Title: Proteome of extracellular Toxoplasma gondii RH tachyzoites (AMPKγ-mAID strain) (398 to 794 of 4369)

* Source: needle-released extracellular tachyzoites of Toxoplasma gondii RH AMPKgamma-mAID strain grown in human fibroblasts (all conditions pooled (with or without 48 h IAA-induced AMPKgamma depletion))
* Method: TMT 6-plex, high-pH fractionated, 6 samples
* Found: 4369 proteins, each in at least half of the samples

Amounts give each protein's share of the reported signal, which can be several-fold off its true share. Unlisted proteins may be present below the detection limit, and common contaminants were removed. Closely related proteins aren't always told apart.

* TGGT1_224060 (putative thioredoxin): 0.063%
* TGGT1_286750 (MA3 domain-containing protein): 0.063%
* TGGT1_294610 (putative histone lysine methyltransferase, SET): 0.063%
* TGGT1_234190 (putative serine hydroxymethyltransferase 2): 0.063%
* TGGT1_277500 (putative 26S proteasome regulatory subunit 7): 0.063%
* TGGT1_231410 (Uncharacterized protein): 0.063%
* TGGT1_222160 (aldehyde dehydrogenase): 0.063%
* TGGT1_269980 (putative preprotein translocase Sec61): 0.062%
* TGGT1_205510 (putative nucleolar protein 5): 0.062%
* TGGT1_299210 (CTP synthase): 0.062%
* TGGT1_235930 (domain K- type RNA binding proteins family protein): 0.062%
* TGGT1_235160 (Uncharacterized protein): 0.062%
* TGGT1_242290 (putative proteasome subunit alpha1): 0.062%
* TGGT1_258970 (Uncharacterized protein): 0.062%
* TGGT1_248810 (nuclear factor NF7): 0.062%
* TGGT1_273130 (SAG-related sequence SRS30A): 0.062%
* TGGT1_304710 (putative eukaryotic peptide chain release factor): 0.062%
* TGGT1_234505 (putative phenylalanyl-tRNA synthetase alpha chain A): 0.062%
* TGGT1_292130 (ribosomal protein RPL13A): 0.062%
* TGGT1_286080 (elongation factor 2 family protein): 0.061%
* TGGT1_224260 (PHD-finger domain-containing protein): 0.061%
* TGGT1_311430 (fibrillarin): 0.061%
* TGGT1_267400 (ribosomal protein RPL32): 0.061%
* TGGT1_310070 (putative methyltransferase): 0.061%
* TGGT1_312100 (plasma membrane-type Ca(2+)-ATPase A1 PMCAA1): 0.061%
* TGGT1_294670 (translation initiation factor 3 subunit): 0.061%
* TGGT1_209260 (putative cytochrome c oxidase subunit): 0.061%
* TGGT1_235020 (putative COPI protein): 0.061%
* TGGT1_226660 (Uncharacterized protein): 0.061%
* TGGT1_240870 (putative beta adaptin protein): 0.061%
* TGGT1_286630 (redoxin domain-containing protein): 0.061%
* TGGT1_214790 (glycoprotein): 0.061%
* TGGT1_253370 (Transmembrane protein): 0.061%
* TGGT1_247460 (proliferating cell nuclear antigen PCNA1): 0.061%
* TGGT1_289540 (Uncharacterized protein): 0.06%
* TGGT1_305050 (putative calmodulin): 0.06%
* TGGT1_294640 (ribonucleoside-diphosphate reductase large chain): 0.06%
* TGGT1_218960 (AP2 domain transcription factor AP2XII-1): 0.06%
* TGGT1_306330 (phospholipase): 0.06%
* TGGT1_215590 (flavoprotein subunit of succinate dehydrogenase): 0.06%
* TGGT1_248480 (ribosomal protein RPS9): 0.059%
* TGGT1_266760 (isocitrate dehydrogenase): 0.059%
* TGGT1_280370 (KH domain protein): 0.059%
* TGGT1_306960 (phenylalanine--tRNA ligase, beta subunit protein): 0.059%
* TGGT1_294898 (tetratricopeptide repeat-containing protein): 0.059%
* TGGT1_310750 (emp24/gp25L/p24 family protein): 0.059%
* TGGT1_262730 (rhoptry protein ROP16): 0.059%
* TGGT1_226030 (AGC kinase): 0.059%
* TGGT1_234360 (putative DNA topoisomerase I): 0.059%
* TGGT1_289300 (methionyl-tRNA synthetase): 0.059%
* TGGT1_311030 (HEAT repeat-containing protein 1): 0.059%
* TGGT1_214270 (putative translation initiation factor IF-2): 0.059%
* TGGT1_261570 (ribosomal protein RPL7A): 0.059%
* TGGT1_293440 (Transmembrane protein): 0.058%
* TGGT1_214490 (peptidase M16 inactive domain-containing protein): 0.058%
* TGGT1_287480 (Uncharacterized protein): 0.058%
* TGGT1_313370 (Leucine rich repeat protein): 0.058%
* TGGT1_204310 (Transmembrane protein): 0.058%
* TGGT1_249480 (tetratricopeptide repeat-containing protein): 0.058%
* TGGT1_218520 (microneme protein MIC6): 0.058%
* TGGT1_231630 (alveolin domain containing intermediate filament IMC4): 0.058%
* TGGT1_214090 (signal peptidase): 0.058%
* TGGT1_219750 (putative cytochrome c): 0.058%
* TGGT1_308890 (transcription elongation factor SPT6): 0.057%
* TGGT1_244690 (Uncharacterized protein): 0.057%
* TGGT1_267330 (fumarate hydratase): 0.057%
* TGGT1_309730 (thioredoxin reductase): 0.057%
* TGGT1_211290 (rhoptry protein ROP15): 0.057%
* TGGT1_229920 (Transmembrane protein): 0.057%
* TGGT1_288830 (NADH dehydrogenase (NDH2-II)): 0.057%
* TGGT1_221210 (cyclophilin): 0.056%
* TGGT1_411430 (rhoptry protein ROP5): 0.056%
* TGGT1_261460 (transcriptional elongation factor FACT80): 0.056%
* TGGT1_216590 (HEAT repeat-containing protein): 0.056%
* TGGT1_237150 (putative minor histocompatibility antigen h13): 0.056%
* TGGT1_244460 (Uncharacterized protein): 0.056%
* TGGT1_208370 (putative myosin heavy chain): 0.056%
* TGGT1_312230 (putative DNA topoisomerase 2): 0.056%
* TGGT1_315770 (cytochrome p450 superfamily protein): 0.056%
* TGGT1_291680 (Sec23/Sec24 trunk domain-containing protein): 0.056%
* TGGT1_293360 (Uncharacterized protein): 0.056%
* TGGT1_259260 (membrane protein FtsH1): 0.055%
* TGGT1_203980 (Uncharacterized protein): 0.055%
* TGGT1_309820 (ribosomal protein RPL11): 0.055%
* TGGT1_230340 (Uncharacterized protein): 0.055%
* TGGT1_299050 (ribosomal protein RPL17): 0.055%
* TGGT1_223140 (tRNA binding domain-containing protein): 0.055%
* TGGT1_220860 (DEAD/DEAH box helicase): 0.055%
* TGGT1_288750 (ubiquinol-cytochrome c reductase): 0.055%
* TGGT1_311090 (ubiquitin carboxyl-terminal hydrolase): 0.055%
* TGGT1_305850 (RNA recognition motif-containing protein): 0.055%
* TGGT1_249250 (ribosomal protein RPL35A): 0.055%
* TGGT1_231210 (sarcalumenin/eps15 family protein): 0.055%
* TGGT1_216000 (alveolin domain containing intermediate filament IMC3): 0.055%
* TGGT1_320210 (WD domain, G-beta repeat domain containing protein): 0.055%
* TGGT1_290660 (RNA recognition motif-containing protein): 0.055%
* TGGT1_229650 (josephin protein): 0.055%
* TGGT1_244110 (nucleosome assembly protein (nap) protein): 0.055%
* TGGT1_206590 (calcium-dependent protein kinase CDPK2A): 0.054%
* TGGT1_253730 (importin-beta N-terminal domain-containing protein): 0.054%
* TGGT1_270320 (protein phosphatase 2C domain-containing protein): 0.054%
* TGGT1_309752 (putative succinate-Coenzyme A ligase, beta subunit): 0.054%
* TGGT1_255420 (Immune mapped protein 2 N-terminal domain-containing protein): 0.054%
* TGGT1_232190 (Sec7 domain-containing protein): 0.054%
* TGGT1_209910 (histone H2Bv): 0.054%
* TGGT1_312150 (Transmembrane protein): 0.054%
* TGGT1_230520 (putative cyclophilin 1): 0.054%
* TGGT1_284560 (ribosomal protein RPL9): 0.054%
* TGGT1_219520 (histone arginine methyltransferase PRMT1): 0.054%
* TGGT1_258210 (DNA-directed RNA polymerase II RPB2): 0.054%
* TGGT1_224900 (putative adenylate kinase): 0.054%
* TGGT1_209150 (non-proton pumping type-II NADH dehydrogenase I): 0.054%
* TGGT1_222100 (Uncharacterized protein): 0.054%
* TGGT1_226970 (ribosomal protein RPS11): 0.053%
* TGGT1_310780 (dense granule protein GRA4): 0.053%
* TGGT1_220900 (Uncharacterized protein): 0.053%
* TGGT1_207840 (ribosomal protein RPS17): 0.053%
* TGGT1_294200 (glucose-6-phosphate 1-dehydrogenase): 0.053%
* TGGT1_251880 (tRNA synthetases class I family protein): 0.053%
* TGGT1_277760 (putative adenylosuccinate lyase): 0.053%
* TGGT1_299070 (pyruvate kinase PyKII): 0.053%
* TGGT1_247760 (AMP-binding enzyme domain-containing protein): 0.053%
* TGGT1_222380 (importin-beta N-terminal domain-containing protein): 0.052%
* TGGT1_219550 (dihydrolipoyllysine-residue succinyltransferase component of oxoglutarate dehydrogenase): 0.052%
* TGGT1_312530 (splicing factor, CC1 family protein): 0.052%
* TGGT1_260600 (Pumilio-family RNA binding repeat-containing protein): 0.052%
* TGGT1_215280 (succinate dehydrogenase): 0.052%
* TGGT1_310700 (serine/threonine phosophatase PP1): 0.052%
* TGGT1_293340 (putative ran binding family protein 1): 0.052%
* TGGT1_205320 (Uncharacterized protein): 0.051%
* TGGT1_216790 (putative ATP-binding cassette sub-family E member 1): 0.051%
* TGGT1_205740 (ER membrane protein complex subunit 1): 0.051%
* TGGT1_259200B (Na+/H+ exchanger NHE1): 0.051%
* TGGT1_263320 (Uncharacterized protein): 0.051%
* TGGT1_227280 (dense granule protein GRA3): 0.051%
* TGGT1_214260 (putative alpha-glucan water dikinase 1): 0.051%
* TGGT1_231910 (ATP synthase F1 gamma subunit): 0.051%
* TGGT1_261750 (rhoptry neck protein RON10): 0.051%
* TGGT1_268590 (rhomboid protease ROM4): 0.051%
* TGGT1_234420 (ATPase, AAA family protein): 0.051%
* TGGT1_244880 (DNA-directed RNA polymerase I RPA1): 0.051%
* TGGT1_261080 (kringle domain-containing protein): 0.051%
* TGGT1_290890 (putative carbonyl reductase 1): 0.051%
* TGGT1_261010 (putative tat-binding family protein): 0.051%
* TGGT1_297720 (trehalose-phosphatase): 0.05%
* TGGT1_241170 (K Homology domain-containing protein): 0.05%
* TGGT1_214600 (Uncharacterized protein): 0.05%
* TGGT1_267430 (DnaJ domain-containing protein): 0.05%
* TGGT1_224890 (AMP-binding enzyme): 0.05%
* TGGT1_263050 (ribosomal protein RPL13): 0.05%
* TGGT1_312090 (ribosomal protein RPL23): 0.05%
* TGGT1_270865 (putative adenylate cyclase): 0.05%
* TGGT1_246170 (ARID/BRIGHT DNA binding domain-containing protein): 0.05%
* TGGT1_230350 (EF-hand domain-containing protein): 0.05%
* TGGT1_261250 (histone H2A1): 0.05%
* TGGT1_215430 (Uncharacterized protein): 0.05%
* TGGT1_298020 (DEAD-family helicase): 0.05%
* TGGT1_319350 (SAG-related sequence SRS17B): 0.049%
* TGGT1_202870 (SAP domain-containing protein): 0.049%
* TGGT1_213870 (UBA/TS-N domain-containing protein): 0.049%
* TGGT1_290640 (putative DNA mismatch repair protein MSH6-1): 0.049%
* TGGT1_263580 (bromodomain-containing protein): 0.049%
* TGGT1_295350 (putative nucleoside diphosphate kinase): 0.049%
* TGGT1_248740 (Uncharacterized protein): 0.049%
* TGGT1_233220 (Transmembrane protein): 0.049%
* TGGT1_228630 (MIR domain-containing protein): 0.049%
* TGGT1_202550 (NLI interacting factor family phosphatase): 0.049%
* TGGT1_212300 (Transmembrane protein): 0.049%
* TGGT1_278050 (putative proteasome subunit alpha type 1): 0.049%
* TGGT1_254030 (zinc finger CDGSH-type domain-containing protein): 0.049%
* TGGT1_243200 (Uncharacterized protein): 0.048%
* TGGT1_204340 (Transmembrane protein): 0.048%
* TGGT1_263070 (CMGC kinase, CK2 family): 0.048%
* TGGT1_235420 (Uncharacterized protein): 0.048%
* TGGT1_410360 (putative transmembrane protein): 0.048%
* TGGT1_266070 (ribosomal protein RPL31): 0.048%
* TGGT1_263700 (ribosomal protein RPS14): 0.048%
* TGGT1_212290 (ribosomal protein RPS19): 0.048%
* TGGT1_276140 (ADP ribosylation factor ARF1): 0.048%
* TGGT1_254470 (Transmembrane protein): 0.048%
* TGGT1_245680 (ribosomal protein RPL21): 0.048%
* TGGT1_221380 (alba 1): 0.048%
* TGGT1_253820 (Immune mapped protein 2 N-terminal domain-containing protein): 0.048%
* TGGT1_229140 (MaoC family domain-containing protein): 0.048%
* TGGT1_275802 (SRP72 RNA-binding domain-containing protein): 0.048%
* TGGT1_275810 (ribosomal protein RPS10): 0.048%
* TGGT1_240690 (S-adenosyl methionine synthetase): 0.048%
* TGGT1_225125 (pre-rRNA processing protein): 0.048%
* TGGT1_226340 (PH domain-containing protein): 0.047%
* TGGT1_230410 (peroxiredoxin PRX3): 0.047%
* TGGT1_233450 (SAG-related sequence SRS29A): 0.047%
* TGGT1_229950 (putative 26S proteasome regulatory subunit 6b): 0.047%
* TGGT1_258740 (putative eukaryotic initiation factor-2A): 0.047%
* TGGT1_225080 (ribosomal protein RPS18): 0.047%
* TGGT1_202530 (aspartate-tRNA ligase): 0.047%
* TGGT1_271810 (putative lanp): 0.047%
* TGGT1_209600 (Uncharacterized protein): 0.047%
* TGGT1_316330 (superoxide dismutase SOD2): 0.047%
* TGGT1_212250 (XPG N-terminal domain-containing protein): 0.047%
* TGGT1_274060 (2-oxoglutarate/malate translocase OMT): 0.047%
* TGGT1_225310 (putative ARF1-directed GTPase-activating protein): 0.046%
* TGGT1_263130 (putative citrate synthase): 0.046%
* TGGT1_308810B (rhoptry neck protein RON9): 0.046%
* TGGT1_262910 (putative NADH-cytochrome b5 reductase 1): 0.046%
* TGGT1_262050 (rhoptry kinase family protein ROP39): 0.046%
* TGGT1_275480 (Myb family DNA-binding domain-containing protein): 0.046%
* TGGT1_257350 (putative eukaryotic translation initiation factor): 0.046%
* TGGT1_225540 (Uncharacterized protein): 0.046%
* TGGT1_258950 (lectin family protein): 0.046%
* TGGT1_311480 (Apical cap protein 1): 0.046%
* TGGT1_213350 (ribosomal protein RPS15): 0.046%
* TGGT1_265530 (RNA recognition motif-containing protein): 0.046%
* TGGT1_205220 (putative U5 snRNP-associated subunit): 0.046%
* TGGT1_289970 (Uncharacterized protein): 0.046%
* TGGT1_269290 (Uncharacterized protein): 0.045%
* TGGT1_233140 (putative deoxyuridine 5-triphosphate nucleotidohydrolase): 0.045%
* TGGT1_225860 (Uncharacterized protein): 0.045%
* TGGT1_293470 (Immune mapped protein 2 N-terminal domain-containing protein): 0.045%
* TGGT1_233000 (KOW motif domain-containing protein): 0.045%
* TGGT1_228210 (26S proteasome regulatory subunit): 0.045%
* TGGT1_248600 (aspartate aminotransferase): 0.045%
* TGGT1_314740 (PSP protein): 0.045%
* TGGT1_220270 (alveolin domain containing intermediate filament IMC6): 0.045%
* TGGT1_245470 (mitotic checkpoint protein, BUB3 family protein): 0.045%
* TGGT1_293630 (C2H2-type domain-containing protein): 0.045%
* TGGT1_269690 (Transmembrane protein): 0.045%
* TGGT1_258470 (Inner membrane complex protein 24): 0.045%
* TGGT1_205380 (fructose-bisphospatase I): 0.045%
* TGGT1_213770 (putative Superkiller viralicidic activity 2 family 2): 0.045%
* TGGT1_214930 (ATPTG10-like domain-containing protein): 0.045%
* TGGT1_203780 (Uncharacterized protein): 0.045%
* TGGT1_202200 (Inositol polyphosphate-related phosphatase domain-containing protein): 0.045%
* TGGT1_258150 (putative proteasome subunit alpha type 7): 0.045%
* TGGT1_311310 (protein phosphatase 2B catalytic subunit, calcineurin family phosphatse superfamily protein): 0.045%
* TGGT1_251540 (dense granule protein GRA9): 0.045%
* TGGT1_267080 (putative 26S protease regulatory subunit 4): 0.045%
* TGGT1_270690 (arginyl-tRNA synthetase): 0.044%
* TGGT1_234230 (Uncharacterized protein): 0.044%
* TGGT1_218820 (alba 2): 0.044%
* TGGT1_211040 (Sec61beta family protein): 0.044%
* TGGT1_201380 (putative chorismate synthase): 0.044%
* TGGT1_230850 (Uncharacterized protein): 0.044%
* TGGT1_288460 (Exportin-5 C-terminal domain-containing protein): 0.044%
* TGGT1_209210 (K Homology domain-containing protein): 0.044%
* TGGT1_321450 (Myb family DNA-binding domain-containing protein): 0.044%
* TGGT1_233120 (AP2 domain transcription factor AP2VIII-2): 0.044%
* TGGT1_213900 (regulator of chromosome condensation RCC1): 0.044%
* TGGT1_319850 (splicing factor U2AF family SnRNP auxilary factor large subunit, RRM domain-containing protein): 0.044%
* TGGT1_263080 (Uncharacterized protein): 0.044%
* TGGT1_240890 (6-phosphofructokinase): 0.044%
* TGGT1_218920 (putative proteasome subunit beta type): 0.044%
* TGGT1_207770 (PCI domain-containing protein): 0.044%
* TGGT1_211690 (AAA family protein): 0.044%
* TGGT1_227290 (histone deacetylase HDAC3): 0.044%
* TGGT1_252290 (putative importin alpha): 0.043%
* TGGT1_309600 (Uncharacterized protein): 0.043%
* TGGT1_297880 (dense granule protein DG32): 0.043%
* TGGT1_314400 (putative pyruvate dehydrogenase E1 component, beta subunit): 0.043%
* TGGT1_245670 (pyruvate dehydrogenase complex subunit PDH-E1Alpha): 0.043%
* TGGT1_310900 (AP2 domain transcription factor AP2XI-2): 0.043%
* TGGT1_262690 (ribosomal protein RPL27): 0.043%
* TGGT1_246500 (surp module domain-containing protein): 0.043%
* TGGT1_242660 (putative vacuolar sorting protein 35): 0.043%
* TGGT1_219590 (RuvB family 1 protein): 0.043%
* TGGT1_293770 (chitinase-like protein CLP1): 0.043%
* TGGT1_239500 (putative proteasome subunit alpha type): 0.043%
* TGGT1_306030 (glutathione s-transferase, n-terminal domain containing protein): 0.043%
* TGGT1_221950 (putative splicesome-associated protein): 0.043%
* TGGT1_214440 (4-phosphopantetheinyl transferase superfamily protein): 0.043%
* TGGT1_272660 (Inhibitor of cysteine protease 2): 0.043%
* TGGT1_261780 (microneme protein MIC7): 0.043%
* TGGT1_267140 (SAG-related sequence SRS38B): 0.043%
* TGGT1_285980A (glucosephosphate-mutase GPM1): 0.043%
* TGGT1_223590 (proteasome subunit): 0.043%
* TGGT1_259640 (nucleoporin autopeptidase): 0.043%
* TGGT1_271888 (putative 3-ketoacyl-CoA reductase): 0.043%
* TGGT1_310460 (Rab6): 0.042%
* TGGT1_313290 (MORN repeat-containing protein): 0.042%
* TGGT1_246720 (Uncharacterized protein): 0.042%
* TGGT1_217540 (RNA recognition motif-containing protein): 0.042%
* TGGT1_286450 (dense granule protein GRA5): 0.042%
* TGGT1_214290 (DJ-1 family protein): 0.042%
* TGGT1_249670 (cathepsin B): 0.042%
* TGGT1_287210 (putative proteasome subunit alpha2): 0.042%
* TGGT1_256060 (nucleosome assembly protein (nap) protein): 0.042%
* TGGT1_223710 (tetratricopeptide repeat-containing protein): 0.042%
* TGGT1_243910 (Cof family hydrolase subfamily protein): 0.042%
* TGGT1_360830 (nucleoside-triphosphatase): 0.042%
* TGGT1_288210 (PUL domain-containing protein): 0.042%
* TGGT1_310000 (putative membrane protein): 0.042%
* TGGT1_258770 (putative polypeptide n-acetylgalactosaminyltransferase 12): 0.042%
* TGGT1_226580 (Transmembrane protein): 0.041%
* TGGT1_236580 (Prp31-15.5k-U4 Snrna Complex family protein): 0.041%
* TGGT1_234450 (ribosomal protein RPS15A): 0.041%
* TGGT1_304760 (RNA recognition motif-containing protein): 0.041%
* TGGT1_201400 (Sin3-associated polypeptide SAP18): 0.041%
* TGGT1_249590 (putative proteasome subunit alpha type 5-2): 0.041%
* TGGT1_316540 (IMC sub-compartment protein ISP3): 0.041%
* TGGT1_265310 (putative heat shock protein 40): 0.041%
* TGGT1_286920 (SWIRM domain-containing protein): 0.041%
* TGGT1_210370 (RNA helicase-1): 0.041%
* TGGT1_264610 (RNA recognition motif-containing protein): 0.041%
* TGGT1_261600 (creatinase domain-containing protein): 0.041%
* TGGT1_232370 (CW-type Zinc Finger protein): 0.041%
* TGGT1_295040 (HEAT repeat-containing protein): 0.041%
* TGGT1_213280 (SAG-related sequence SRS25): 0.041%
* TGGT1_211260 (rhoptry kinase family protein ROP26 (incomplete catalytic triad)): 0.041%
* TGGT1_276170 (phosphatidylinositol 3- and 4-kinase): 0.041%
* TGGT1_320220 (putative ubiquinol cytochrome c oxidoreductase): 0.04%
* TGGT1_277000 (putative transport protein Sec24): 0.04%
* TGGT1_247520 (Transmembrane protein): 0.04%
* TGGT1_202770 (RNA recognition motif-containing protein): 0.04%
* TGGT1_313670 (adaptin n terminal region domain-containing protein): 0.04%
* TGGT1_272290 (pyruvate dehydrogenase complex subunit PD-HE1Beta): 0.04%
* TGGT1_300200 (histone H2AZ): 0.04%
* TGGT1_299110 (cleft lip and palate transmembrane protein 1 (clptm1) protein): 0.04%
* TGGT1_218760 (putative SNAP protein (soluble N-ethylmaleimide-sensitive factor Attachment Protein)): 0.04%
* TGGT1_207060 (ribonucleoside-diphosphate reductase small subunit): 0.04%
* TGGT1_221660 (DEAD/DEAH box helicase domain-containing protein): 0.04%
* TGGT1_235340 (Uncharacterized protein): 0.04%
* TGGT1_205040 (PGAP1 family protein): 0.04%
* TGGT1_202630 (ATP-dependent metallopeptidase HflB subfamily protein): 0.04%
* TGGT1_304990 (guanylate-binding protein, N-terminal domain-containing protein): 0.04%
* TGGT1_273930 (DNA topoisomerase domain-containing protein): 0.04%
* TGGT1_208790 (putative MC family transporter): 0.04%
* TGGT1_255300 (Uncharacterized protein): 0.039%
* TGGT1_262150 (kelch repeat and K+ channel tetramerisation domain containing protein): 0.039%
* TGGT1_258660 (rhoptry protein ROP6): 0.039%
* TGGT1_286590 (microtubule associated protein SPM2): 0.039%
* TGGT1_258070 (Signal recognition particle subunit SRP68): 0.039%
* TGGT1_270550 (putative gamma-glutamyl phosphate reductase): 0.039%
* TGGT1_269442 (putative calmodulin): 0.039%
* TGGT1_280610 (signal recognition particle receptor alpha subunit): 0.039%
* TGGT1_244310 (GTP-binding protein): 0.039%
* TGGT1_295360 (Inner membrane complex protein 18): 0.039%
* TGGT1_216450 (peptidase, T1 family protein): 0.039%
* TGGT1_272350 (mRNA export protein): 0.039%
* TGGT1_231070 (protein kinase): 0.039%
* TGGT1_204480 (thioredoxin domain-containing protein): 0.039%
* TGGT1_267620 (multi-pass transmembrane protein): 0.039%
* TGGT1_240090 (putative rhoptry kinase family protein ROP34): 0.038%
* TGGT1_305820 (SGS domain-containing protein): 0.038%
* TGGT1_227650 (putative microtubule-associated protein RP/EB family): 0.038%
* TGGT1_243440 (histone lysine acetyltransferase GCN5-B): 0.038%
* TGGT1_320020 (transporter, major facilitator family protein): 0.038%
* TGGT1_217600 (calcium-dependent protein kinase CDPK9): 0.038%
* TGGT1_244650 (putative eukaryotic initiation factor-5): 0.038%
* TGGT1_267800 (dynamin-related protein DRPA): 0.038%
* TGGT1_316140 (Reactive oxygen species modulator 1): 0.038%
* TGGT1_223040 (Uncharacterized protein): 0.038%
* TGGT1_213392 (surface antigen repeat-containing protein): 0.038%
* TGGT1_225150 (Transmembrane protein): 0.038%
* TGGT1_290720 (putative vacuolar proton translocating ATPase subunit): 0.038%
* TGGT1_263040 (ribosomal protein RPS16): 0.038%
* TGGT1_230160 (RRM domain-containing protein): 0.038%
* TGGT1_275860 (Dense granule protein GRA12): 0.038%
* TGGT1_220100 (phosphoribosylpyrophosphate synthetase): 0.038%
* TGGT1_205580 (nuclear factor NF4): 0.038%
* TGGT1_266435 (Uncharacterized protein): 0.038%
* TGGT1_288860 (RuvB family 2 protein): 0.038%
* GC (Guanylate cyclase): 0.038%
* TGGT1_260440 (nuclear factor NF3): 0.038%
* TGGT1_250340 (centrin 2): 0.038%
* TGGT1_269840 (proteasome regulatory subunit): 0.038%
* TGGT1_283780 (glucose-6-phosphate isomerase GPI): 0.038%
* TGGT1_247350 (thioredoxin domain-containing protein): 0.038%
* TGGT1_313100 (signal recognition particle SRP54 protein): 0.038%
* TGGT1_300120 (aminotransferase, class V superfamily protein): 0.037%
* TGGT1_243460 (Uncharacterized protein): 0.037%
* TGGT1_269885B (rhoptry metalloprotease toxolysin TLN1): 0.037%
* TGGT1_316340 (Inner membrane complex protein 22): 0.037%
* TGGT1_267420 (putative mago nashi family protein 2): 0.037%
* TGGT1_216210 (Uncharacterized protein): 0.037%
* TGGT1_271440 (NPL4 family protein): 0.037%
* TGGT1_216260 (putative eukaryotic initiation factor-2B, gamma subunit): 0.037%
* TGGT1_252360 (rhoptry kinase family protein ROP24 (incomplete catalytic triad)): 0.037%
* TGGT1_294360 (putative ubiquitin specific protease 39 isoform 2): 0.037%
* TGGT1_209960 (glycosyltransferase): 0.037%
* TGGT1_233100 (SPFH domain / Band 7 family protein): 0.037%
* TGGT1_314780 (myosin G): 0.037%
* TGGT1_248700 (alveolin domain containing intermediate filament IMC12): 0.037%
* TGGT1_235170 (ATPase, AAA family protein): 0.037%
* TGGT1_225260 (DNA-directed RNA polymerase II RPB1): 0.037%
* TGGT1_238950 (putative fatty acyl-CoA desaturase): 0.037%
* TGGT1_321420 (kelch repeat-containing protein): 0.036%
* TGGT1_314790 (putative small nuclear ribonucleoprotein G): 0.036%
* TGGT1_239400 (Uncharacterized protein): 0.036%
* TGGT1_247220 (nudix -type motif 9 isoform a family protein): 0.036%
* TGGT1_205360 (Transmembrane protein): 0.036%
* TGGT1_238070 (glutaredoxin domain-containing protein): 0.036%
* TGGT1_258090 (Uncharacterized protein): 0.036%
* TGGT1_246540 (cytochrome c1, heme protein): 0.036%
* TGGT1_223050 (ribosomal protein RPS20): 0.036%
* TGGT1_310050 (RNA recognition motif-containing protein): 0.036%
* TGGT1_240980 (Uncharacterized protein): 0.036%
* TGGT1_249610 (MIF4G-like type 2 domain-containing protein): 0.036%
* TGGT1_287180 (Uncharacterized protein): 0.036%